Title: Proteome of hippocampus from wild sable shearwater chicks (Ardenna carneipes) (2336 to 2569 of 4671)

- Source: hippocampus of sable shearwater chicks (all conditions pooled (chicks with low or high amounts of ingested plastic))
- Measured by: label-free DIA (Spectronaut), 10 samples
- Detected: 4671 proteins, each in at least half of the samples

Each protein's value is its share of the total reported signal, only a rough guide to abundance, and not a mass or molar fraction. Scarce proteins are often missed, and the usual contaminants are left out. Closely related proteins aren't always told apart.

Id,Protein,Amount (ppm)
KFV97406.1,"KH domain-containing, RNA-binding, signal transduction-associated protein 1, partial",44
XP_009578783.1,"arf-GAP with coiled-coil, ANK repeat and PH domain-containing protein 3, partial",44
KFV92963.1,"G-rich sequence factor 1, partial",44
XP_009581543.1,thrombospondin type-1 domain-containing protein 7A-like,44
KFW09118.1,"Rho-related GTP-binding protein RhoC, partial",44
XP_009578205.1,"neuroblast differentiation-associated protein AHNAK-like, partial",44
KFW10186.1,"Y-box-binding protein 3, partial",44
XP_009580428.1,"coiled-coil domain-containing protein 132-like, partial",44
KFW08293.1,"Golgi SNAP receptor complex member 2, partial",44
KFW03460.1,"Semaphorin-4D, partial",44
KFW06716.1,"Protein DPCD, partial",44
XP_009570364.1,ubiquitin-conjugating enzyme E2 D3 isoform X1,44
XP_009582927.1,"39S ribosomal protein L1, mitochondrial, partial",44
KFW01691.1,CTP synthase 1,44
KFV93407.1,"40S ribosomal protein S12, partial",44
XP_009582254.1,SWI/SNF-related matrix-associated actin-dependent regulator of chromatin subfamily B member 1,44
XP_009584429.1,"glutamate receptor ionotropic, NMDA 2C, partial",44
XP_009581056.1,"enhancer of mRNA-decapping protein 4-like, partial",44
KFW11151.1,"Potassium/sodium hyperpolarization-activated cyclic nucleotide-gated channel 4, partial",44
XP_009582996.1,"ubiquitin-like modifier-activating enzyme ATG7, partial",44
KFV96772.1,"Gamma-aminobutyric acid receptor subunit alpha-4, partial",44
KFV90472.1,"Dynein light chain Tctex-type 3, partial",44
KFV89520.1,"F-box only protein 3, partial",44
XP_009582157.1,"diacylglycerol kinase eta-like, partial",43
XP_009573677.1,"receptor expression-enhancing protein 6, partial",43
XP_009578419.1,"rho-associated protein kinase 1-like, partial",43
XP_009576248.1,"LOW QUALITY PROTEIN: protocadherin-9-like, partial",43
KFV95192.1,Tuberin,43
KFW08295.1,"Neuropathy target esterase, partial",43
KFV89074.1,hypothetical protein N327_08573,43
KFW01749.1,"Myotubularin-related protein 2, partial",43
XP_009576059.1,"dystonin-like, partial",43
KFV90859.1,"Inositol hexakisphosphate and diphosphoinositol-pentakisphosphate kinase 2, partial",43
XP_009571099.1,"rap guanine nucleotide exchange factor 6, partial",43
XP_009584065.1,breakpoint cluster region protein-like,43
XP_009571463.1,"ras-associated and pleckstrin homology domains-containing protein 1-like, partial",43
XP_009580112.1,"talin-2-like, partial",43
KFW10565.1,"hypothetical protein N327_13444, partial",43
KFV95391.1,"Opioid growth factor receptor-like 1, partial",43
XP_009585006.1,"putative monooxygenase p33MONOX, partial",43
XP_009579426.1,collagen alpha-1(XII) chain,43
KFW02379.1,"Lysosome-associated membrane glycoprotein 5, partial",43
XP_009585660.1,protein odr-4 homolog,43
KFV94708.1,"Apolipoprotein O-like, partial",43
KFV90672.1,"Regulator of G-protein signaling 7-binding protein, partial",43
KFW07516.1,GTP-binding protein Di-Ras2,43
KFV89587.1,Leucine-rich repeat transmembrane neuronal protein 1,43
KFV93751.1,"Survival motor neuron protein, partial",43
XP_009582763.1,"HBS1-like protein, partial",43
XP_009579126.1,"nodal modulator 3-like, partial",43
XP_009584139.1,"39S ribosomal protein L30, mitochondrial",43
XP_009574948.1,"LOW QUALITY PROTEIN: putative oxidoreductase GLYR1, partial",43
KFW04546.1,"Lysophospholipase-like 1, partial",43
KFW05223.1,"Ribosomal protein S6 kinase 2 alpha, partial",43
KFW04060.1,"Low-density lipoprotein receptor-related protein 1, partial",43
KFW06010.1,"HIV Tat-specific factor 1, partial",43
KFW04703.1,"hypothetical protein N327_04589, partial",43
XP_009581851.1,"liprin-alpha-1, partial",43
XP_009579054.1,"cell division cycle and apoptosis regulator protein 1-like, partial",42
KFW07982.1,"hypothetical protein N327_08521, partial",42
XP_009581346.1,proteasome subunit beta type-3,42
XP_009573769.1,LOW QUALITY PROTEIN: synembryn-A,42
KFW06533.1,"Eukaryotic translation initiation factor 1b, partial",42
KFW06747.1,"Ephrin-B2, partial",42
XP_009586300.1,tumor protein D52 isoform X2,42
XP_009582431.1,mitochondrial 10-formyltetrahydrofolate dehydrogenase,42
KFV89493.1,"Transmembrane and coiled-coil domains protein 1, partial",42
KFV89346.1,H(+)/Cl(-) exchange transporter 4,42
KFW03960.1,"STIP1 homology and U box-containing protein 1, partial",42
KFW01220.1,"Pleckstrin homology domain-containing family A member 5, partial",42
KFW02380.1,"Xaa-Pro dipeptidase, partial",42
XP_009571728.1,protein ELFN1,42
KFV89609.1,"AMP deaminase 3, partial",42
XP_009579864.1,"neurobeachin-like, partial",42
XP_009582132.1,dual specificity mitogen-activated protein kinase kinase 3,42
KFV95249.1,"Ubiquitin-protein ligase E3A, partial",42
XP_009580698.1,splicing factor 3A subunit 2,42
XP_009581643.1,"LOW QUALITY PROTEIN: prickle-like protein 2, partial",42
KFW01397.1,"Amyloid beta A4 protein, partial",42
KFV94108.1,"Histone deacetylase 11, partial",42
KFV93115.1,"Mitochondrial-processing peptidase subunit alpha, partial",42
KFW01549.1,"Hematological and neurological expressed 1 protein, partial",42
XP_009572170.1,"LOW QUALITY PROTEIN: ribosome-recycling factor, mitochondrial",41
KFV97539.1,"Caseinolytic peptidase B protein, partial",41
XP_009582004.1,LOW QUALITY PROTEIN: rho GTPase-activating protein 12-like,41
XP_009582793.1,"kalirin, partial",41
XP_009573648.1,"torsin-1A-interacting protein 1-like, partial",41
KFV90190.1,"5'-AMP-activated protein kinase catalytic subunit alpha-2, partial",41
XP_009579181.1,"ubiquitin carboxyl-terminal hydrolase isozyme L5, partial",41
KFV91102.1,"hypothetical protein N327_07227, partial",41
KFV90668.1,"ATP-binding cassette sub-family A member 5, partial",41
XP_009571288.1,"ras-related protein Rab-33A, partial",41
KFV95949.1,"Adenylate cyclase type 9, partial",41
XP_009575779.1,eukaryotic translation initiation factor 3 subunit H {ECO:0000255,41
KFW05877.1,"DnaJ subfamily C member 7, partial",41
XP_009573416.1,"EVI5-like protein, partial",41
KFV89157.1,"Protein LSM14 B, partial",41
XP_009575031.1,sodium channel protein type 8 subunit alpha isoform X2,41
KFW00372.1,"Tubulin-specific chaperone A, partial",41
KFW07652.1,"Activity-regulated cytoskeleton-associated protein, partial",41
KFV90595.1,"Cell division cycle and apoptosis regulator protein 1, partial",41
KFW05260.1,"Cyclin-dependent kinase 17, partial",41
KFV90898.1,"putative phospholipid-transporting ATPase IB, partial",41
KFW03389.1,"Synaptotagmin-11, partial",41
KFV95623.1,"Mitogen-activated protein kinase kinase kinase kinase 3, partial",41
XP_009576513.1,"intersectin-2-like, partial",41
XP_009581114.1,glucosamine-6-phosphate isomerase 2 isoform X1,41
KFW05060.1,"Translationally-controlled tumor protein, partial",41
KFW10151.1,"VWFA and cache domain-containing protein 1, partial",41
KFW08089.1,"Protein phosphatase 1E, partial",41
KFW01624.1,"N-alpha-acetyltransferase 16, NatA auxiliary subunit, partial",41
KFV90075.1,"Alanine aminotransferase 2, partial",41
KFW02653.1,"Nucleolar protein 58, partial",41
KFW10596.1,"GPI-anchor transamidase, partial",41
KFW03907.1,"hypothetical protein N327_02110, partial",41
XP_009584931.1,LOW QUALITY PROTEIN: cationic amino acid transporter 4,41
XP_009571971.1,caprin-1,41
KFW05458.1,"Ras-related GTP-binding protein A, partial",41
XP_009582686.1,"formin-binding protein 1-like, partial",41
KFV98584.1,"hypothetical protein N327_06986, partial",41
XP_009581162.1,"lysosomal alpha-glucosidase, partial",41
XP_009572838.1,LOW QUALITY PROTEIN: ankyrin-1,41
XP_009573723.1,"formin-binding protein 1-like, partial",40
KFW02756.1,"Phosphomannomutase 1, partial",40
XP_009573664.1,"maestro heat-like repeat-containing protein family member 1, partial",40
XP_009577004.1,"copine-8-like, partial",40
XP_009571928.1,LOW QUALITY PROTEIN: nuclear receptor coactivator 7-like,40
KFW07588.1,"Calcineurin-like phosphoesterase domain-containing protein 1, partial",40
KFV99279.1,"DNA-directed RNA polymerase II subunit RPB2, partial",40
KFW08477.1,"Luc7-like 3, partial",40
XP_009583037.1,"suppressor of G2 allele of SKP1 homolog, partial",40
XP_009580840.1,"SLIT-ROBO Rho GTPase-activating protein 3, partial",40
KFV97015.1,"SH3 domain-binding glutamic acid-rich-like 3, partial",40
KFW10058.1,Cannabinoid receptor 1,40
KFW09206.1,"CAP-Gly domain-containing linker protein 1, partial",40
XP_009571344.1,"FACT complex subunit SSRP1, partial",40
KFW09941.1,"STE20/SPS1-related proline-alanine-rich protein kinase, partial",40
XP_009577874.1,"cortactin-binding protein 2, partial",40
KFW00801.1,"Adenylate cyclase type 9, partial",40
KFW09425.1,"Sphingosine-1-phosphate lyase 1, partial",40
XP_009570540.1,"small nuclear ribonucleoprotein G, partial",40
KFW09869.1,Cytospin-A,40
KFW02300.1,"Protein ITFG3, partial",40
KFV98816.1,"hypothetical protein N327_01257, partial",40
KFW09743.1,"Ribosomal protein S6 kinase alpha-5, partial",40
XP_009573271.1,"LOW QUALITY PROTEIN: UPF0587 protein C1orf123 homolog, partial",40
KFW09024.1,"Complement C4, partial",40
KFW01416.1,"Mitochondrial Rho GTPase 2, partial",40
XP_009571687.1,RNA-binding protein 12B,40
XP_009583990.1,"ubiquitin carboxyl-terminal hydrolase 15-like, partial",40
KFV89307.1,Leucine-rich repeat-containing protein 8C,40
KFW10917.1,Exonuclease 3'-5' domain-containing protein 2,40
KFW00331.1,"Golgi apparatus protein 1, partial",39
KFW09737.1,"SH3 and cysteine-rich domain-containing protein, partial",39
KFV98874.1,"Protein CDV3, partial",39
KFW05900.1,"GTP-binding protein 1, partial",39
XP_009575318.1,angiotensin-converting enzyme-like,39
KFV96502.1,"Protein unc-119 A, partial",39
KFW06137.1,"WASH complex subunit strumpellin, partial",39
KFV90209.1,Zinc finger CCCH domain-containing protein 7A,39
KFV93796.1,"Methyltransferase-like 7A, partial",39
KFV95510.1,"Clathrin light chain A, partial",39
KFV89064.1,"Signal recognition particle receptor subunit alpha, partial",39
KFV89650.1,"Phosphoinositide 3-kinase regulatory subunit 4, partial",39
XP_009576305.1,protocadherin gamma-A4 {ECO:0000312,39
KFV92989.1,"Mammalian ependymin-related protein 1, partial",39
KFW08416.1,"hypothetical protein N327_07367, partial",39
XP_009583627.1,uncharacterized protein LOC104071918,39
KFV89775.1,"Serine/threonine-protein kinase PRP4, partial",39
KFV97050.1,"hypothetical protein N327_04885, partial",39
KFV92148.1,"hypothetical protein N327_04718, partial",39
KFV96715.1,"Unconventional myosin-X, partial",39
XP_009572619.1,"chromodomain-helicase-DNA-binding protein 5, partial",39
KFV99527.1,"Arf-GAP domain and FG repeat-containing protein 1, partial",39
KFW11289.1,"Serine/arginine-rich splicing factor 11, partial",39
KFW07953.1,"Solute carrier family 25 member 33, partial",39
XP_009574423.1,"arf-GAP with GTPase, ANK repeat and PH domain-containing protein 1",39
KFV92571.1,"hypothetical protein N327_06636, partial",39
KFV89194.1,"Enolase-phosphatase E1, partial",39
XP_009578436.1,"glutamate receptor ionotropic, NMDA 2A-like, partial",39
KFV91952.1,"Bcl-2-like 13, partial",38
XP_009570651.1,caspase-3,38
XP_009582665.1,"LOW QUALITY PROTEIN: E3 ubiquitin-protein ligase MYCBP2-like, partial",38
XP_009577489.1,plasma membrane calcium-transporting ATPase 1 isoform X1,38
KFW01021.1,"hypothetical protein N327_05498, partial",38
KFW07262.1,"Protein FAM171A1, partial",38
KFV98304.1,"putative cationic amino acid transporter, partial",38
KFV93689.1,"Solute carrier family 2, facilitated glucose transporter member 9, partial",38
KFV89729.1,"Adenylosuccinate lyase, partial",38
XP_009572540.1,"neurobeachin-like, partial",38
XP_009579052.1,"LOW QUALITY PROTEIN: F-box only protein 41, partial",38
XP_009577631.1,"LOW QUALITY PROTEIN: probable ATP-dependent RNA helicase DDX23, partial",38
KFW01181.1,"putative ATP-dependent RNA helicase DHX36, partial",38
XP_009580389.1,F-box/LRR-repeat protein 15,38
KFV93178.1,"UDP-N-acetylhexosamine pyrophosphorylase-like 1, partial",38
KFV91680.1,"Putative GTP cyclohydrolase 1 type 2 NIF3L1, partial",38
KFV95152.1,"Dolichyl-diphosphooligosaccharide--protein glycosyltransferase subunit STT3A, partial",38
KFW06663.1,"DnaJ subfamily C member 13, partial",38
KFV96004.1,"Microtubule-associated protein 2, partial",38
KFW10855.1,"F-box only protein 22, partial",38
XP_009583691.1,"NT-3 growth factor receptor, partial",38
XP_009579538.1,carboxypeptidase E-like,38
KFV96578.1,"TAR DNA-binding protein 43, partial",38
KFV90564.1,Mitochondrial dynamic protein MID51,38
XP_009581706.1,"formin-2, partial",38
KFW08444.1,"hypothetical protein N327_08535, partial",38
KFV96135.1,"6-pyruvoyl tetrahydrobiopterin synthase, partial",38
XP_009585241.1,"importin-5, partial",38
XP_009585332.1,cartilage acidic protein 1,38
KFV95448.1,"Leucine-rich repeat and WD repeat-containing protein KIAA1239, partial",38
KFV94877.1,"Inorganic pyrophosphatase, partial",38
XP_009577778.1,ena/VASP-like protein,38
KFW07129.1,"Receptor expression-enhancing protein 2, partial",38
XP_009571814.1,"endonuclease domain-containing 1 protein-like, partial",38
XP_009584261.1,"protein 4.1-like, partial",38
XP_009576712.1,85/88 kDa calcium-independent phospholipase A2 isoform X1,38
XP_009574540.1,mitogen-activated protein kinase 8,37
KFW03067.1,"Alpha/beta hydrolase domain-containing protein 11, partial",37
XP_009571024.1,"thioredoxin-related transmembrane protein 1, partial",37
KFW03925.1,"Transmembrane 9 superfamily member 4, partial",37
KFW01672.1,Phosphatidate phosphatase LPIN2,37
KFW07347.1,"Toll-interacting protein, partial",37
KFV99933.1,Sorting nexin-4,37
KFW10144.1,"Tumor suppressor candidate 3, partial",37
KFV95529.1,La-related protein 7,37
XP_009580017.1,"huntingtin, partial",37
KFW07282.1,"SAFB-like transcription modulator, partial",37
KFV98908.1,"NADPH--cytochrome P450 reductase, partial",37
KFV96804.1,"Ras-related protein Rab-7L1, partial",37
KFW00739.1,"F-box only protein 7, partial",37
KFV90750.1,"Lipid phosphate phosphohydrolase 3, partial",37
XP_009585944.1,"acetoacetyl-CoA synthetase-like, partial",37
KFW03617.1,"Protein OSCP1, partial",37
XP_009581287.1,tubulin-specific chaperone C,37